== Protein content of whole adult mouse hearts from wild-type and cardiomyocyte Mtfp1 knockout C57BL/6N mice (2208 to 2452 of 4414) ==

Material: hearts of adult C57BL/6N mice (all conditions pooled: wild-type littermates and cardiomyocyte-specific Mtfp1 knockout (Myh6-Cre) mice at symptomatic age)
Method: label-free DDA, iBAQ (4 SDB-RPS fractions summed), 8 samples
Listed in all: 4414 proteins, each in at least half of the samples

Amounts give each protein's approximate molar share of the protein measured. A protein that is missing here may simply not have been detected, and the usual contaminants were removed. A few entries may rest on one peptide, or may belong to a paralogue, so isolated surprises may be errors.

RAC-alpha serine/threonine-protein kinase (Akt1) | 6.6 ppm
ER membrane protein complex subunit 4 (Emc4) | 6.6 ppm
Zinc-alpha-2-glycoprotein (Azgp1) | 6.6 ppm
Copine-1 (Cpne1) | 6.6 ppm
Cytoglobin (Cygb) | 6.6 ppm
Sorbin and SH3 domain-containing protein 1 (Sorbs1) | 6.6 ppm
NEDD8-conjugating enzyme UBE2F (Ube2f) | 6.6 ppm
Transforming, acidic coiled-coil containing protein 2 (Tacc2) | 6.5 ppm
Ras-related GTP-binding protein C (Rragc) | 6.5 ppm
Large ribosomal subunit protein mL42 (Mrpl42) | 6.5 ppm
Heat shock 70 kDa protein 1A (Hspa1a/Hspa1b) | 6.5 ppm
Calcineurin B homologous protein 1 (Chp1) | 6.5 ppm
Tripeptidyl-peptidase 1 (Tpp1) | 6.5 ppm
Dynein light chain 1, cytoplasmic (Dynll1) | 6.5 ppm
Serum amyloid P-component (Apcs) | 6.5 ppm
Calcineurin B homologous protein 3 (Tesc) | 6.5 ppm
Cullin-3 (Cul3) | 6.5 ppm
UBX domain-containing protein 1 (Ubxn1) | 6.5 ppm
Cold shock domain-containing protein E1 (Csde1) | 6.5 ppm
Trimethyllysine dioxygenase, mitochondrial (Tmlhe) | 6.5 ppm
Protein phosphatase 1 regulatory subunit 14B (Ppp1r14b) | 6.5 ppm
Casein kinase I isoform alpha (Csnk1a1) | 6.4 ppm
Valine--tRNA ligase, mitochondrial (Vars2) | 6.4 ppm
Protein FAM234A (Fam234a) | 6.4 ppm
Phosphatidylinositol 4-kinase alpha (Pi4ka) | 6.4 ppm
KH domain-containing RNA-binding protein QKI (Qki) | 6.4 ppm
Immunoglobulin kappa variable 6-15 (Igkv6-15) | 6.4 ppm
Carbonic anhydrase 14 (Ca14) | 6.4 ppm
Charged multivesicular body protein 2a (Chmp2a) | 6.4 ppm
Succinate dehydrogenase assembly factor 4, mitochondrial (Sdhaf4) | 6.4 ppm
Corticosteroid-binding globulin (Serpina6) | 6.3 ppm
Signal recognition particle subunit SRP72 (Srp72) | 6.3 ppm
Guanylate-binding protein 2 (Gbp2) | 6.3 ppm
Charged multivesicular body protein 1a (Chmp1a) | 6.3 ppm
Cordon-bleu protein-like 1 (Cobll1) | 6.3 ppm
Muscular LMNA-interacting protein (Mlip) | 6.3 ppm
Prefoldin subunit 3 (Vbp1) | 6.3 ppm
Hsp70-binding protein 1 (Hspbp1) | 6.3 ppm
Platelet endothelial cell adhesion molecule (Pecam1) | 6.3 ppm
Serine/threonine-protein phosphatase PP1-gamma catalytic subunit (Ppp1cc) | 6.3 ppm
Flotillin-2 (Flot2) | 6.3 ppm
Protein phosphatase 2, regulatory subunit B'', alpha (Ppp2r3a) | 6.2 ppm
Leucine-rich repeat-containing protein 57 (Lrrc57) | 6.2 ppm
Translation machinery-associated protein 7 (Tma7) | 6.2 ppm
Galectin-3 (Lgals3) | 6.2 ppm, seen in 7 of 8
Syntaxin-17 (Stx17) | 6.2 ppm
Charged multivesicular body protein 7 (Chmp7) | 6.2 ppm
Immunoglobulin heavy variable 4-1 (Ighv4-1) | 6.2 ppm
Prostate androgen-regulated mucin-like protein 1 homolog (Parm1) | 6.2 ppm
A-kinase anchor protein 12 (Akap12) | 6.2 ppm
Opioid growth factor receptor (Ogfr) | 6.2 ppm
Tafazzin (Tafazzin) | 6.2 ppm
Retinoid-binding protein 7 (Rbp7) | 6.2 ppm
Coagulation factor XII (F12) | 6.1 ppm
CUGBP Elav-like family member 2 (Celf2) | 6.1 ppm
Glutathione S-transferase A3 (Gsta3) | 6.1 ppm
Protein phosphatase 1G (Ppm1g) | 6.1 ppm
Protein NDRG4 (Ndrg4) | 6.1 ppm
Protoporphyrinogen oxidase (Ppox) | 6.1 ppm
AMP deaminase 3 (Ampd3) | 6.1 ppm
Bcl-2 homologous antagonist/killer (Bak1) | 6.1 ppm
ER membrane protein complex subunit 1 (Emc1) | 6.1 ppm
Small ribosomal subunit protein bS6m (Mrps6) | 6.1 ppm
1-acyl-sn-glycerol-3-phosphate acyltransferase beta (Agpat2) | 6.1 ppm
Trans-L-3-hydroxyproline dehydratase (L3hypdh) | 6.1 ppm
FAST kinase domain-containing protein 2, mitochondrial (Fastkd2) | 6.1 ppm
Eukaryotic translation initiation factor 2A (Eif2a) | 6.1 ppm
1-phosphatidylinositol 4,5-bisphosphate phosphodiesterase delta-1 (Plcd1) | 6.1 ppm
Mitochondrial import receptor subunit TOM34 (Tomm34) | 6.1 ppm
Syntenin-1 (Sdcbp) | 6 ppm
Ran-binding protein 3 (Ranbp3) | 6 ppm
Immunoglobulin kappa chain variable 8-27 (Igkv8-27) | 6 ppm, seen in 7 of 8
ADP-sugar pyrophosphatase (Nudt5) | 6 ppm
Protein S100-A16 (S100a16) | 6 ppm
UDP-glucose:glycoprotein glucosyltransferase 1 (Uggt1) | 6 ppm
Large ribosomal subunit protein uL18m (Mrpl18) | 6 ppm
Ankyrin-3 (Ank3) | 5.9 ppm
Transmembrane emp24 domain-containing protein 5 (Tmed5) | 5.9 ppm
U1 small nuclear ribonucleoprotein A (Snrpa) | 5.9 ppm
AP2-associated protein kinase 1 (Aak1) | 5.9 ppm
Telethonin (Tcap) | 5.9 ppm
Signal peptidase complex subunit 1 (Spcs1) | 5.9 ppm, seen in 4 of 8
Heat shock factor-binding protein 1 (Hsbp1) | 5.9 ppm
Protein jagunal homolog 1 (Jagn1) | 5.9 ppm
Prenylated Rab acceptor protein 1 (Rabac1) | 5.9 ppm
eIF5-mimic protein 2 (Bzw1) | 5.9 ppm
Serine/threonine-protein kinase TNNI3K (Tnni3k) | 5.8 ppm
Actin-related protein 10 (Actr10) | 5.8 ppm
RING-box protein 2 (Rnf7) | 5.8 ppm
High mobility group protein B3 (Hmgb3) | 5.8 ppm
Ribose-5-phosphate isomerase (Rpia) | 5.8 ppm
Leukocyte elastase inhibitor A (Serpinb1a) | 5.8 ppm
Peptidyl-prolyl cis-trans isomerase NIMA-interacting 4 (Pin4) | 5.8 ppm
Probable arginine--tRNA ligase, mitochondrial (Rars2) | 5.8 ppm
Complement component C9 (C9) | 5.8 ppm
Epidermal growth factor receptor (Egfr) | 5.8 ppm
BTB/POZ domain-containing protein KCTD12 (Kctd12) | 5.8 ppm
Deoxyribonuclease TATDN1 (Tatdn1) | 5.8 ppm
Angiotensinogen (Agt) | 5.8 ppm
Required for meiotic nuclear division protein 1 homolog (Rmnd1) | 5.7 ppm
Growth factor receptor-bound protein 14 (Grb14) | 5.7 ppm
Catenin delta 1 (Ctnnd1) | 5.7 ppm
Phosphatidylserine lipase ABHD16A (Abhd16a) | 5.7 ppm
Metalloendopeptidase OMA1, mitochondrial (Oma1) | 5.7 ppm
Ras-related protein Rap-2c (Rap2c) | 5.7 ppm
Mitogen-activated protein kinase kinase kinase 20 (Map3k20) | 5.7 ppm
CMRF35-like molecule 9 (Cd300lg) | 5.7 ppm
Cytochrome P450 4B1 (Cyp4b1) | 5.7 ppm
Reticulocalbin-2 (Rcn2) | 5.7 ppm
Store-operated calcium entry-associated regulatory factor (Saraf) | 5.7 ppm
AP-2 complex subunit alpha-1 (Ap2a1) | 5.6 ppm
Homer protein homolog 1 (Homer1) | 5.6 ppm
Leucine-rich repeat-containing protein 10 (Lrrc10) | 5.6 ppm
Signal recognition particle subunit SRP68 (Srp68) | 5.6 ppm
Protein Shroom4 (Shroom4) | 5.6 ppm, seen in 7 of 8
Palladin (Palld) | 5.6 ppm
Thioredoxin domain-containing protein 5 (Txndc5) | 5.6 ppm
Uroporphyrinogen decarboxylase (Urod) | 5.6 ppm
Mitochondrial dynamics protein MID49 (Mief2) | 5.6 ppm
Ragulator complex protein LAMTOR3 (Lamtor3) | 5.6 ppm
Integrin beta-1-binding protein 2 (Itgb1bp2) | 5.5 ppm
tRNA methyltransferase 10 homolog C (Trmt10c) | 5.5 ppm
Dual specificity protein phosphatase 23 (Dusp23) | 5.5 ppm
Peroxisomal trans-2-enoyl-CoA reductase (Pecr) | 5.5 ppm
SNARE-associated protein Snapin (Snapin) | 5.5 ppm
E3 ubiquitin-protein ligase ARIH1 (Arih1) | 5.5 ppm
Mitochondrial 10-formyltetrahydrofolate dehydrogenase (Aldh1l2) | 5.5 ppm
SUMO-activating enzyme subunit 1 (Sae1) | 5.5 ppm
Band 4.1-like protein 2 (Epb41l2) | 5.5 ppm
C-Jun-amino-terminal kinase-interacting protein 4 (Spag9) | 5.4 ppm
Retinol-binding protein 4 (Rbp4) | 5.4 ppm
Myotonin-protein kinase (Dmpk) | 5.4 ppm
Serum amyloid A-4 protein (Saa4) | 5.4 ppm
Heme-binding protein 1 (Hebp1) | 5.4 ppm
Ubiquitin-protein ligase E3A (Ube3a) | 5.4 ppm
Deoxyhypusine hydroxylase (Dohh) | 5.4 ppm
Coiled-coil domain-containing protein 25 (Ccdc25) | 5.4 ppm
Methyltransferase-like 26 (Mettl26) | 5.4 ppm
Protein THEM6 (Them6) | 5.4 ppm
Coatomer subunit gamma-1 (Copg1) | 5.4 ppm
Splicing factor U2AF 35 kDa subunit (U2af1) | 5.4 ppm
2-(3-amino-3-carboxypropyl)histidine synthase subunit 2 (Dph2) | 5.3 ppm
Mitotic checkpoint protein BUB3 (Bub3) | 5.3 ppm
Leucine carboxyl methyltransferase 1 (Lcmt1) | 5.3 ppm
Ubiquilin-4 (Ubqln4) | 5.3 ppm
Hormone-sensitive lipase (Lipe) | 5.3 ppm
ATP-dependent zinc metalloprotease YME1L1 (Yme1l1) | 5.3 ppm
Vasodilator-stimulated phosphoprotein (Vasp) | 5.3 ppm
Ras-related protein Rab-3D (Rab3d) | 5.3 ppm
Gamma-aminobutyric acid receptor-associated protein (Gabarap/Gabarapl1) | 5.3 ppm
Plasma membrane calcium-transporting ATPase 1 (Atp2b1) | 5.3 ppm
DNA fragmentation factor subunit alpha (Dffa) | 5.3 ppm
non-specific serine/threonine protein kinase (Obscn) | 5.3 ppm
Nucleoside diphosphate-linked moiety X motif 6 (Nudt6) | 5.3 ppm
Ncbp2 antisense 2 (head to head) (Ncbp2as2) | 5.2 ppm
Parvalbumin alpha (Pvalb) | 5.2 ppm
Mannose-1-phosphate guanylyltransferase catalytic subunit beta (Gmppb) | 5.2 ppm
MARCKS-related protein (Marcksl1) | 5.2 ppm
Translation initiation factor eIF2B subunit beta (Eif2b2) | 5.2 ppm
Legumain (Lgmn) | 5.2 ppm
Sodium-dependent phosphate transporter 2 (Slc20a2) | 5.2 ppm
Transforming acidic coiled-coil-containing protein 1 (Tacc1) | 5.2 ppm
Lysophospholipase D GDPD1 (Gdpd1) | 5.2 ppm
N-alpha-acetyltransferase 15, NatA auxiliary subunit (Naa15) | 5.2 ppm
Developmentally-regulated GTP-binding protein 1 (Drg1) | 5.2 ppm
AP-1 complex subunit gamma-1 (Ap1g1) | 5.2 ppm
Ferroptosis suppressor protein 1 (Aifm2) | 5.2 ppm
Lysophosphatidylserine lipase ABHD12 (Abhd12) | 5.2 ppm
Filamin-B (Flnb) | 5.2 ppm
Mitochondrial import inner membrane translocase subunit Tim17-A (Timm17a) | 5.2 ppm
Vesicle transport through interaction with t-SNAREs homolog 1B (Vti1b) | 5.2 ppm
Metallothionein-2 (Mt2) | 5.2 ppm, seen in 6 of 8
Small nuclear ribonucleoprotein E (Snrpe) | 5.2 ppm
Coronin-1C (Coro1c) | 5.2 ppm
Protein argonaute-2 (Ago2) | 5.2 ppm
Phosphoribosyl pyrophosphate synthase-associated protein 1 (Prpsap1) | 5.2 ppm
5'-AMP-activated protein kinase subunit beta-1 (Prkab1) | 5.1 ppm
Actin-related protein 2/3 complex subunit 5 (Arpc5) | 5.1 ppm
Cytochrome c oxidase subunit 8B, mitochondrial (Cox8b) | 5.1 ppm, seen in 7 of 8
Histone H3.2 (H3c2) | 5.1 ppm
Protein disulfide-isomerase TMX3 (Tmx3) | 5.1 ppm
Histone-arginine methyltransferase CARM1 (Carm1) | 5.1 ppm
Ubiquitin-associated domain-containing protein 1 (Ubac1) | 5.1 ppm
Constitutive coactivator of PPAR-gamma-like protein 1 (FAM120A) | 5.1 ppm
Bcl-2-like protein 1 (Bcl2l1) | 5.1 ppm
Ataxin-10 (Atxn10) | 5 ppm
ATP-binding cassette sub-family F member 1 (Abcf1) | 5 ppm
Egl nine homolog 1 (Egln1) | 5 ppm
Ig heavy chain V region 6.96 (Ighv5-17) | 5 ppm, seen in 7 of 8
Rho-associated protein kinase 2 (Rock2) | 5 ppm
ATP-binding cassette sub-family C member 9 (Abcc9) | 5 ppm
Integrin alpha-6 (Itga6) | 5 ppm
DnaJ homolog subfamily B member 2 (Dnajb2) | 5 ppm
Nuclear factor 1 X-type (Nfix) | 5 ppm
Sorting nexin-12 (Snx12) | 5 ppm
STE20-like serine/threonine-protein kinase (Slk) | 5 ppm
Transmembrane 9 superfamily member 4 (Tm9sf4) | 5 ppm
Rho-related GTP-binding protein RhoB (Rhob) | 5 ppm
Very-long-chain (3R)-3-hydroxyacyl-CoA dehydratase 3 (Hacd3) | 4.9 ppm
Ras-related GTP-binding protein A (Rraga/Rragb) | 4.9 ppm
Deubiquitinase OTUD6B (Otud6b) | 4.9 ppm
Early endosome antigen 1 (Eea1) | 4.9 ppm
Serine/threonine-protein phosphatase 2A 56 kDa regulatory subunit epsilon isoform (Ppp2r5e) | 4.9 ppm
Catenin alpha-2 (Ctnna2) | 4.9 ppm
Thrombomodulin (Thbd) | 4.9 ppm
Protein transport protein Sec61 subunit alpha isoform 1 (Sec61a1) | 4.9 ppm
N-lysine methyltransferase SMYD2 (Smyd2) | 4.9 ppm
F-box only protein 22 (Fbxo22) | 4.9 ppm
Short transient receptor potential channel 2 (Trpc2) | 4.9 ppm
MOB-like protein phocein (Mob4) | 4.8 ppm
CTP synthase 1 (Ctps1) | 4.8 ppm
High mobility group nucleosome-binding domain-containing protein 5 (Hmgn5) | 4.8 ppm
Ig kappa chain V-IV region S107B (Igkv4-61) | 4.8 ppm, seen in 7 of 8
Plectin (Plec) | 4.8 ppm
Luc7-like protein 3 (Luc7l3) | 4.8 ppm
Complement C5 (C5) | 4.8 ppm
Regulator of nonsense transcripts 1 (Upf1) | 4.8 ppm
Calponin-1 (Cnn1) | 4.8 ppm
Dynamin-3 (Dnm3) | 4.8 ppm
DnaJ homolog subfamily C member 8 (Dnajc8) | 4.8 ppm
Importin-7 (Ipo7) | 4.8 ppm
Paxillin (Pxn) | 4.8 ppm
Mitochondrial translation release factor in rescue (Mtrfr) | 4.7 ppm
ADP-ribosylation factor GTPase-activating protein 1 (Arfgap1) | 4.7 ppm
Hydroxyacyl-thioester dehydratase type 2 (Rpp14) | 4.7 ppm, seen in 7 of 8
Twinfilin-1 (Twf1) | 4.7 ppm
Charged multivesicular body protein 1B2 (Chmp1b2/Chmp1b1) | 4.7 ppm
Immunoglobulin kappa variable 4-57 (Igkv4-57) | 4.7 ppm
Transcription elongation factor, mitochondrial (Tefm) | 4.7 ppm
Immunoglobulin kappa variable 6-13 (Igkv6-13) | 4.7 ppm
Arpin (Arpin) | 4.7 ppm
Thrombospondin-1 (Thbs1) | 4.7 ppm
Disks large homolog 1 (Dlg1) | 4.7 ppm
Threonine synthase-like 1 (Thnsl1) | 4.7 ppm
Ubiquitin-conjugating enzyme E2 B (Ube2b) | 4.6 ppm, seen in 7 of 8
Small ribosomal subunit protein uS3m (Mrps24) | 4.6 ppm
Major prion protein (Prnp) | 4.6 ppm
Cell surface glycoprotein MUC18 (Mcam) | 4.6 ppm
Ig heavy chain V-III region ABE-47N (Ighv6-3) | 4.6 ppm
Gamma-adducin (Add3) | 4.6 ppm
Arginyl-tRNA--protein transferase 1 (Ate1) | 4.6 ppm
Selenoprotein P (Selenop) | 4.5 ppm
Succinate dehydrogenase assembly factor 3, mitochondrial (Sdhaf3) | 4.5 ppm, seen in 7 of 8
Signal recognition particle 9 kDa protein (Srp9) | 4.5 ppm
Extended synaptotagmin-1 (Esyt1) | 4.5 ppm